Title: Protein content of human HepG2 hepatoblastoma cells treated with DMSO vehicle [1-372 of 8195]

HepG2 is a human hepatoblastoma-derived cell line widely used as a model of liver epithelial cells. These cells received 0.1% DMSO for 24 hours, the vehicle control for the LATS1/2 kinase inhibitor NCGC-6782. Total protein was extracted in RIPA buffer and measured by label-free mass spectrometry.

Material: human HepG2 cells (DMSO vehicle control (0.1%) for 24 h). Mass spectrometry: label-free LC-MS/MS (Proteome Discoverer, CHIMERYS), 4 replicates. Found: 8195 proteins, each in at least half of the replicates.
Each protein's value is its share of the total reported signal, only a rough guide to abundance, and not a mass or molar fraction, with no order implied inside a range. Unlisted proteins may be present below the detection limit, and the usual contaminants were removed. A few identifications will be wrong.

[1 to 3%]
gene	accession	description
H4C1	P62805	Histone H4
HSP90B1	P14625	Endoplasmin
HSPA5	P11021	Endoplasmic reticulum chaperone BiP
HSPD1	P10809	60 kDa heat shock protein, mitochondrial
P4HB	P07237	Protein disulfide-isomerase

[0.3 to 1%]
gene	accession	protein_name
ATP5F1A	P25705	ATP synthase F(1) complex subunit alpha, mitochondrial
ATP5F1B	P06576	ATP synthase F(1) complex subunit beta, mitochondrial
CALR	P27797	Calreticulin
DHRS2	Q13268	Dehydrogenase/reductase SDR family member 2, mitochondrial
EEF1A1	P68104	Elongation factor 1-alpha 1
EEF2	P13639	Elongation factor 2
ENO1	P06733	Alpha-enolase
FASN	P49327	Fatty acid synthase
GAPDH	P04406	Glyceraldehyde-3-phosphate dehydrogenase
GLUD1	P00367	Glutamate dehydrogenase 1, mitochondrial
H3C1	P68431	Histone H3.1
HNRNPA2B1	P22626	Heterogeneous nuclear ribonucleoproteins A2/B1
HNRNPC	P07910	Heterogeneous nuclear ribonucleoproteins C1/C2
HNRNPK	P61978	Heterogeneous nuclear ribonucleoprotein K
HNRNPU	Q00839	Heterogeneous nuclear ribonucleoprotein U
HSP90AB1	P08238	Heat shock protein HSP 90-beta
HSPA8	P11142	Heat shock cognate 71 kDa protein
HSPA9	P38646	Stress-70 protein, mitochondrial
HSPE1	P61604	10 kDa heat shock protein, mitochondrial
KRT18	P05783	Keratin, type I cytoskeletal 18
KRT8	P05787	Keratin, type II cytoskeletal 8
LDHA	P00338	L-lactate dehydrogenase A chain
LMNA	P02545	Prelamin-A/C
LRPPRC	P42704	Leucine-rich PPR motif-containing protein, mitochondrial
MDH2	P40926	Malate dehydrogenase, mitochondrial
NCL	P19338	Nucleolin
PDIA3	P30101	Protein disulfide-isomerase A3
PDIA4	P13667	Protein disulfide-isomerase A4
PDIA6	Q15084	Protein disulfide-isomerase A6
PKM	P14618	Pyruvate kinase PKM
PPIA	P62937	Peptidyl-prolyl cis-trans isomerase A
PPIB	P23284	Peptidyl-prolyl cis-trans isomerase B
PRDX1	Q06830	Peroxiredoxin-1
PRKDC	P78527	DNA-dependent protein kinase catalytic subunit
RPS3	P23396	Small ribosomal subunit protein uS3
RRBP1	Q9P2E9	Ribosome-binding protein 1
SPTAN1	Q13813	Spectrin alpha chain, non-erythrocytic 1
SPTBN1	Q01082	Spectrin beta chain, non-erythrocytic 1
TUFM	P49411	Elongation factor Tu, mitochondrial

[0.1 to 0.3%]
gene	accession	protein
ACAT1	P24752	Acetyl-CoA acetyltransferase, mitochondrial
ACTN1	P12814	Alpha-actinin-1
ACTN4	O43707	Alpha-actinin-4
AHNAK	Q09666	Neuroblast differentiation-associated protein AHNAK
ALDH18A1	P54886	Delta-1-pyrroline-5-carboxylate synthase
ALDH1B1	P30837	Aldehyde dehydrogenase X, mitochondrial
ALDH2	P05091	Aldehyde dehydrogenase, mitochondrial
ALDOA	P04075	Fructose-bisphosphate aldolase A
APMAP	Q9HDC9	Adipocyte plasma membrane-associated protein
ATIC	P31939	Bifunctional purine biosynthesis protein ATIC
ATP1A1	P05023	Sodium/potassium-transporting ATPase subunit alpha-1
ATP2A2	P16615	Sarcoplasmic/endoplasmic reticulum calcium ATPase 2
BSG	P35613	Basigin
C1QBP	Q07021	Complement component 1 Q subcomponent-binding protein, mitochondrial
C3	P01024	Complement C3
CANX	P27824	Calnexin
CCT2	P78371	T-complex protein 1 subunit beta
CCT3	P49368	T-complex protein 1 subunit gamma
CCT4	P50991	T-complex protein 1 subunit delta
CCT5	P48643	T-complex protein 1 subunit epsilon
CCT7	Q99832	T-complex protein 1 subunit eta
CCT8	P50990	T-complex protein 1 subunit theta
CES1	P23141	Liver carboxylesterase 1
CKAP4	Q07065	Cytoskeleton-associated protein 4
CLTC	Q00610	Clathrin heavy chain 1
CS	O75390	Citrate synthase, mitochondrial
CSE1L	P55060	Exportin-2
CTSB	P07858	Cathepsin B
DARS1	P14868	Aspartate--tRNA ligase, cytoplasmic
DDOST	P39656	Dolichyl-diphosphooligosaccharide--protein glycosyltransferase 48 kDa subunit
DDX17	Q92841	Probable ATP-dependent RNA helicase DDX17
DDX21	Q9NR30	Nucleolar RNA helicase 2
DDX5	P17844	Probable ATP-dependent RNA helicase DDX5
DHX9	Q08211	ATP-dependent RNA helicase A
DYNC1H1	Q14204	Cytoplasmic dynein 1 heavy chain 1
EML4	Q9HC35	Echinoderm microtubule-associated protein-like 4
EPHX1	P07099	Epoxide hydrolase 1
EPRS1	P07814	Bifunctional glutamate/proline--tRNA ligase
ETFA	P13804	Electron transfer flavoprotein subunit alpha, mitochondrial
ETFB	P38117	Electron transfer flavoprotein subunit beta
FDXR	P22570	NADPH:adrenodoxin oxidoreductase, mitochondrial
FLNA	P21333	Filamin-A
FLNB	O75369	Filamin-B
GANAB	Q14697	Neutral alpha-glucosidase AB
H1-5	P16401	Histone H1.5
H2BC12	O60814	Histone H2B type 1-K
HADHA	P40939	Trifunctional enzyme subunit alpha, mitochondrial
HADHB	P55084	Trifunctional enzyme subunit beta, mitochondrial
HDLBP	Q00341	Vigilin
HNRNPA3	P51991	Heterogeneous nuclear ribonucleoprotein A3
HNRNPM	P52272	Heterogeneous nuclear ribonucleoprotein M
HNRNPR	O43390	Heterogeneous nuclear ribonucleoprotein R
HSP90AA1	P07900	Heat shock protein HSP 90-alpha
HSPA1B	P0DMV9	Heat shock 70 kDa protein 1B
HYOU1	Q9Y4L1	Hypoxia up-regulated protein 1
IDH1	O75874	Isocitrate dehydrogenase [NADP] cytoplasmic
IGF2BP1	Q9NZI8	Insulin-like growth factor 2 mRNA-binding protein 1
ILF2	Q12905	Interleukin enhancer-binding factor 2
ILF3	Q12906	Interleukin enhancer-binding factor 3
IMMT	Q16891	MICOS complex subunit MIC60
KRT19	P08727	Keratin, type I cytoskeletal 19
LMNB1	P20700	Lamin-B1
LMNB2	Q03252	Lamin-B2
MATR3	P43243	Matrin-3
MOGS	Q13724	Mannosyl-oligosaccharide glucosidase
MYH10	P35580	Myosin-10
MYH9	P35579	Myosin-9
NONO	Q15233	Non-POU domain-containing octamer-binding protein
NPM1	P06748	Nucleophosmin
PCK2	Q16822	Phosphoenolpyruvate carboxykinase [GTP], mitochondrial
PEBP1	P30086	Phosphatidylethanolamine-binding protein 1
PFN1	P07737	Profilin-1
PGK1	P00558	Phosphoglycerate kinase 1
PHB1	P35232	Prohibitin 1
PHB2	Q99623	Prohibitin-2
PLEC	Q15149	Plectin
POR	P16435	NADPH--cytochrome P450 reductase
PRDX3	P30048	Thioredoxin-dependent peroxide reductase, mitochondrial
PRDX6	P30041	Peroxiredoxin-6
PRKCSH	P14314	Glucosidase 2 subunit beta
PRPF8	Q6P2Q9	Pre-mRNA-processing-splicing factor 8
RACK1	P63244	Small ribosomal subunit protein RACK1
RAN	P62826	GTP-binding nuclear protein Ran
RPL13	P26373	Large ribosomal subunit protein eL13
RPL18	Q07020	Large ribosomal subunit protein eL18
RPL27A	P46776	Large ribosomal subunit protein uL15
RPL4	P36578	Large ribosomal subunit protein uL4
RPL6	Q02878	Large ribosomal subunit protein eL6
RPL7A	P62424	Large ribosomal subunit protein eL8
RPLP0	P05388	Large ribosomal subunit protein uL10
RPN1	P04843	Dolichyl-diphosphooligosaccharide--protein glycosyltransferase subunit 1
RPN2	P04844	Dolichyl-diphosphooligosaccharide--protein glycosyltransferase subunit 2
RPS13	P62277	Small ribosomal subunit protein uS15
RPS18	P62269	Small ribosomal subunit protein uS13
RPS2	P15880	Small ribosomal subunit protein uS5
RPS27A	P62979	Ubiquitin-ribosomal protein eS31 fusion protein
RPS3A	P61247	Small ribosomal subunit protein eS1
RPS6	P62753	Small ribosomal subunit protein eS6
RPS7	P62081	Small ribosomal subunit protein eS7
RPS8	P62241	Small ribosomal subunit protein eS8
RPS9	P46781	Small ribosomal subunit protein uS4
RPSA	P08865	Small ribosomal subunit protein uS2
SERPINH1	P50454	Serpin H1
SF3B1	O75533	Splicing factor 3B subunit 1
SF3B3	Q15393	Splicing factor 3B subunit 3
SFPQ	P23246	Splicing factor, proline- and glutamine-rich
SHMT2	P34897	Serine hydroxymethyltransferase, mitochondrial
SLC2A1	P11166	Solute carrier family 2, facilitated glucose transporter member 1
SLC3A2	P08195	Amino acid transporter heavy chain SLC3A2
SND1	Q7KZF4	Staphylococcal nuclease domain-containing protein 1
SNRNP200	O75643	U5 small nuclear ribonucleoprotein 200 kDa helicase
SRSF1	Q07955	Serine/arginine-rich splicing factor 1
SYNCRIP	O60506	Heterogeneous nuclear ribonucleoprotein Q
TCP1	P17987	T-complex protein 1 subunit alpha
TPI1	P60174	Triosephosphate isomerase
TRAP1	Q12931	Heat shock protein 75 kDa, mitochondrial
TUBB	P07437	Tubulin beta chain
TXNDC5	Q8NBS9	Thioredoxin domain-containing protein 5
UGDH	O60701	UDP-glucose 6-dehydrogenase
UGGT1	Q9NYU2	UDP-glucose:glycoprotein glucosyltransferase 1
UTRN	P46939	Utrophin
VCP	P55072	Transitional endoplasmic reticulum ATPase
VDAC1	P21796	Non-selective voltage-gated ion channel VDAC1
VDAC2	P45880	Non-selective voltage-gated ion channel VDAC2
VIL1	P09327	Villin-1
XRCC5	P13010	X-ray repair cross-complementing protein 5
XRCC6	P12956	X-ray repair cross-complementing protein 6
YWHAE	P62258	14-3-3 protein epsilon

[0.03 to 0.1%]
gene	accession	protein_name
AARS1	P49588	Alanine--tRNA ligase, cytoplasmic
ABAT	P80404	4-aminobutyrate aminotransferase, mitochondrial
ACAA2	P42765	3-ketoacyl-CoA thiolase, mitochondrial
ACADSB	P45954	Short/branched chain specific acyl-CoA dehydrogenase, mitochondrial
ACADVL	P49748	Very long-chain specific acyl-CoA dehydrogenase, mitochondrial
ACLY	P53396	ATP-citrate synthase
ACO2	Q99798	Aconitate hydratase, mitochondrial
ACOX1	Q15067	Peroxisomal acyl-coenzyme A oxidase 1
ACSL3	O95573	Fatty acid CoA ligase Acsl3
ACSL4	O60488	Long-chain-fatty-acid--CoA ligase 4
ADH5	P11766	Alcohol dehydrogenase class-3
AHCY	P23526	Adenosylhomocysteinase
AIFM1	O95831	Apoptosis-inducing factor 1, mitochondrial
AK2	P54819	Adenylate kinase 2, mitochondrial
AK3	Q9UIJ7	GTP:AMP phosphotransferase AK3, mitochondrial
AK4	P27144	Adenylate kinase 4, mitochondrial
ALDH1A1	P00352	Aldehyde dehydrogenase 1A1
ALDH4A1	P30038	Delta-1-pyrroline-5-carboxylate dehydrogenase, mitochondrial
ALDH7A1	P49419	Alpha-aminoadipic semialdehyde dehydrogenase
ANXA5	P08758	Annexin A5
ARCN1	P48444	Coatomer subunit delta
ASGR1	P07306	Asialoglycoprotein receptor 1
ATP5F1C	P36542	ATP synthase F(1) complex subunit gamma, mitochondrial
ATP5MG	O75964	ATP synthase F(0) complex subunit g, mitochondrial
ATP5PO	P48047	ATP synthase peripheral stalk subunit OSCP, mitochondrial
CALU	O43852	Calumenin
CAND1	Q86VP6	Cullin-associated NEDD8-dissociated protein 1
CCT6A	P40227	T-complex protein 1 subunit zeta
CFL1	P23528	Cofilin-1
CLIC1	O00299	Chloride intracellular channel protein 1
CNP	P09543	2',3'-cyclic-nucleotide 3'-phosphodiesterase
COPA	P53621	Coatomer subunit alpha
COPB1	P53618	Coatomer subunit beta
COPB2	P35606	Coatomer subunit beta'
CRYZ	Q08257	Quinone oxidoreductase
CTNNB1	P35222	Catenin beta-1
CTNND1	O60716	Catenin delta-1
CTSD	P07339	Cathepsin D
CYB5R3	P00387	NADH-cytochrome b5 reductase 3
DCXR	Q7Z4W1	L-xylulose reductase
DDB1	Q16531	DNA damage-binding protein 1
DDX1	Q92499	ATP-dependent RNA helicase DDX1
DDX27	Q96GQ7	Probable ATP-dependent RNA helicase DDX27
DHX15	O43143	ATP-dependent RNA helicase DHX15
DPYSL2	Q16555	Dihydropyrimidinase-related protein 2
DYNC1LI1	Q9Y6G9	Cytoplasmic dynein 1 light intermediate chain 1
ECH1	Q13011	Delta(3,5)-Delta(2,4)-dienoyl-CoA isomerase, mitochondrial
ECHS1	P30084	Enoyl-CoA hydratase, mitochondrial
EEF1G	P26641	Elongation factor 1-gamma
EFTUD2	Q15029	116 kDa U5 small nuclear ribonucleoprotein component
EHHADH	Q08426	Peroxisomal bifunctional enzyme
EIF2S1	P05198	Eukaryotic translation initiation factor 2 subunit 1
EIF2S3	P41091	Eukaryotic translation initiation factor 2 subunit 3
EIF3A	Q14152	Eukaryotic translation initiation factor 3 subunit A
EIF3B	P55884	Eukaryotic translation initiation factor 3 subunit B
EIF4A1	P60842	Eukaryotic initiation factor 4A-I
EIF4A3	P38919	Eukaryotic initiation factor 4A-III
ELAVL1	Q15717	ELAV-like protein 1
EPB41L2	O43491	Band 4.1-like protein 2
ESYT1	Q9BSJ8	Extended synaptotagmin-1
FBL	P22087	rRNA 2'-O-methyltransferase fibrillarin
FH	P07954	Fumarate hydratase, mitochondrial
FKBP10	Q96AY3	Peptidyl-prolyl cis-trans isomerase FKBP10
FN1	P02751	Fibronectin
GCN1	Q92616	Stalled ribosome sensor GCN1
GDI2	P50395	Rab GDP dissociation inhibitor beta
GLDC	P23378	Glycine dehydrogenase (decarboxylating), mitochondrial
GLG1	Q92896	Golgi apparatus protein 1
GOT2	P00505	Aspartate aminotransferase, mitochondrial
GPI	P06744	Glucose-6-phosphate isomerase
GPT2	Q8TD30	Alanine aminotransferase 2
GTF2I	P78347	General transcription factor II-I
H1-0	P07305	Histone H1.0
H2AZ1	P0C0S5	Histone H2A.Z
H3-7	Q5TEC6	Histone H3-7
HEATR1	Q9H583	HEAT repeat-containing protein 1
HM13	Q8TCT9	Signal peptide peptidase
HNRNPD	Q14103	Heterogeneous nuclear ribonucleoprotein D0
HNRNPF	P52597	Heterogeneous nuclear ribonucleoprotein F
HNRNPH1	P31943	Heterogeneous nuclear ribonucleoprotein H
HNRNPL	P14866	Heterogeneous nuclear ribonucleoprotein L
HNRNPUL2	Q1KMD3	Heterogeneous nuclear ribonucleoprotein U-like protein 2
HSD17B10	Q99714	3-hydroxyacyl-CoA dehydrogenase type-2
HSD17B12	Q53GQ0	Very-long-chain 3-oxoacyl-CoA reductase
HSD17B4	P51659	Peroxisomal multifunctional enzyme type 2
HSPA4	P34932	Heat shock 70 kDa protein 4
IARS1	P41252	Isoleucine--tRNA ligase, cytoplasmic
IARS2	Q9NSE4	Isoleucine--tRNA ligase, mitochondrial
IDH2	P48735	Isocitrate dehydrogenase [NADP], mitochondrial
IGF2R	P11717	Cation-independent mannose-6-phosphate receptor
IQGAP1	P46940	Ras GTPase-activating-like protein IQGAP1
KARS1	Q15046	Lysine--tRNA ligase
KPNB1	Q14974	Importin subunit beta-1
KTN1	Q86UP2	Kinectin
LAMC1	P11047	Laminin subunit gamma-1
LMAN1	P49257	Protein ERGIC-53
LMAN2	Q12907	Vesicular integral-membrane protein VIP36
LONP1	P36776	Lon protease homolog, mitochondrial
LRRC59	Q96AG4	Leucine-rich repeat-containing protein 59
MACROH2A1	O75367	Core histone macro-H2A.1
MDH1	P40925	Malate dehydrogenase, cytoplasmic
MT-CO2	P00403	Cytochrome c oxidase subunit 2
MTDH	Q86UE4	Protein LYRIC
MTHFD1	P11586	C-1-tetrahydrofolate synthase, cytoplasmic
MTTP	P55157	Microsomal triglyceride transfer protein large subunit
MYBBP1A	Q9BQG0	Myb-binding protein 1A
NDUFS1	P28331	NADH-ubiquinone oxidoreductase 75 kDa subunit, mitochondrial
NDUFS3	O75489	NADH dehydrogenase [ubiquinone] iron-sulfur protein 3, mitochondrial
NQO1	P15559	NAD(P)H dehydrogenase [quinone] 1
NSF	P46459	Vesicle-fusing ATPase
NUDC	Q9Y266	Nuclear migration protein nudC
NUMA1	Q14980	Nuclear mitotic apparatus protein 1
NUP205	Q92621	Nuclear pore complex protein Nup205
P4HA1	P13674	Prolyl 4-hydroxylase subunit alpha-1
PA2G4	Q9UQ80	Proliferation-associated protein 2G4
PAICS	P22234	Bifunctional phosphoribosylaminoimidazole carboxylase/phosphoribosylaminoimidazole succinocarboxamide synthetase
PARK7	Q99497	Parkinson disease protein 7
PARP1	P09874	Poly [ADP-ribose] polymerase 1
PC	P11498	Pyruvate carboxylase, mitochondrial
PCBP1	Q15365	Poly(rC)-binding protein 1
PCNA	P12004	Proliferating cell nuclear antigen
PCYOX1	Q9UHG3	Prenylcysteine oxidase 1
PDCD11	Q14690	Protein RRP5 homolog
PDHB	P11177	Pyruvate dehydrogenase E1 component subunit beta, mitochondrial
PGAM1	P18669	Phosphoglycerate mutase 1
PGD	P52209	6-phosphogluconate dehydrogenase, decarboxylating
PHGDH	O43175	D-3-phosphoglycerate dehydrogenase
PRDX2	P32119	Peroxiredoxin-2
PRDX5	P30044	Peroxiredoxin-5, mitochondrial
PRPF19	Q9UMS4	Pre-mRNA-processing factor 19
PRPF6	O94906	Pre-mRNA-processing factor 6
PSMC2	P35998	26S proteasome regulatory subunit 7
PSME2	Q9UL46	Proteasome activator complex subunit 2
PTBP1	P26599	Polypyrimidine tract-binding protein 1
PUF60	Q9UHX1	Poly(U)-binding-splicing factor PUF60
PYCR1	P32322	Pyrroline-5-carboxylate reductase 1, mitochondrial
QARS1	P47897	Glutamine--tRNA ligase
RAB7A	P51149	Ras-related protein Rab-7a
RALY	Q9UKM9	RNA-binding protein Raly
RANBP2	P49792	E3 SUMO-protein ligase RanBP2
RARS1	P54136	Arginine--tRNA ligase, cytoplasmic
RBMX	P38159	RNA-binding motif protein, X chromosome
RPL10	P27635	Large ribosomal subunit protein uL16
RPL10A	P62906	Large ribosomal subunit protein uL1
RPL11	P62913	Large ribosomal subunit protein uL5
RPL12	P30050	Large ribosomal subunit protein uL11
RPL13A	P40429	Large ribosomal subunit protein uL13
RPL14	P50914	Large ribosomal subunit protein eL14
RPL15	P61313	Large ribosomal subunit protein eL15
RPL17	P18621	Large ribosomal subunit protein uL22
RPL19	P84098	Large ribosomal subunit protein eL19
RPL22	P35268	Large ribosomal subunit protein eL22
RPL23	P62829	Large ribosomal subunit protein uL14
RPL23A	P62750	Large ribosomal subunit protein uL23
RPL26	P61254	Large ribosomal subunit protein uL24
RPL27	P61353	Large ribosomal subunit protein eL27
RPL3	P39023	Large ribosomal subunit protein uL3
RPL35	P42766	Large ribosomal subunit protein uL29
RPL5	P46777	Large ribosomal subunit protein uL18
RPL7	P18124	Large ribosomal subunit protein uL30
RPL8	P62917	Large ribosomal subunit protein uL2
RPL9	P32969	Large ribosomal subunit protein uL6
RPS11	P62280	Small ribosomal subunit protein uS17
RPS14	P62263	Small ribosomal subunit protein uS11
RPS15A	P62244	Small ribosomal subunit protein uS8
RPS16	P62249	Small ribosomal subunit protein uS9
RPS26	P62854	Small ribosomal subunit protein eS26
RPS4X	P62701	Small ribosomal subunit protein eS4, X isoform
RSL1D1	O76021	Ribosomal L1 domain-containing protein 1
SDHA	P31040	Succinate dehydrogenase [ubiquinone] flavoprotein subunit, mitochondrial
SF3A1	Q15459	Splicing factor 3A subunit 1
SLC16A3	O15427	Monocarboxylate transporter 4
SLC25A13	Q9UJS0	Electrogenic aspartate/glutamate antiporter SLC25A13, mitochondrial
SLC25A3	Q00325	Solute carrier family 25 member 3
SLC25A5	P05141	ADP/ATP translocase 2
SMC1A	Q14683	Structural maintenance of chromosomes protein 1A
SMC2	O95347	Structural maintenance of chromosomes protein 2
SMC3	Q9UQE7	Structural maintenance of chromosomes protein 3
SNRPD2	P62316	Small nuclear ribonucleoprotein Sm D2
SRSF3	P84103	Serine/arginine-rich splicing factor 3
SRSF7	Q16629	Serine/arginine-rich splicing factor 7
SSB	P05455	Lupus La protein
STT3A	P46977	Dolichyl-diphosphooligosaccharide--protein glycosyltransferase subunit STT3A
SUB1	P53999	Activated RNA polymerase II transcriptional coactivator p15
SUPT16H	Q9Y5B9	FACT complex subunit SPT16
TFRC	P02786	Transferrin receptor protein 1
TKT	P29401	Transketolase
TLN1	Q9Y490	Talin-1
TMEM214	Q6NUQ4	Transmembrane protein 214
TOP1	P11387	DNA topoisomerase 1
TPR	P12270	Nucleoprotein TPR
TRIM28	Q13263	Transcription intermediary factor 1-beta
UBA1	P22314	Ubiquitin-like modifier-activating enzyme 1
UQCRC1	P31930	Cytochrome b-c1 complex subunit 1, mitochondrial
UQCRC2	P22695	Cytochrome b-c1 complex subunit 2, mitochondrial
USP7	Q93009	Ubiquitin carboxyl-terminal hydrolase 7
VARS1	P26640	Valine--tRNA ligase
VDAC3	Q9Y277	Non-selective voltage-gated ion channel VDAC3
YWHAB	P31946	14-3-3 protein beta/alpha
YWHAZ	P63104	14-3-3 protein zeta/delta

Endoplasmic reticulum chaperones and folding enzymes (BiP, endoplasmin, protein disulfide-isomerases, calreticulin) sit near the top alongside mitochondrial chaperones and ATP synthase subunits. This fits a secretory, metabolically active liver-derived line. The simple epithelial keratins 8 and 18 and liver-type mitochondrial enzymes such as glutamate dehydrogenase and PCK2 are also prominent.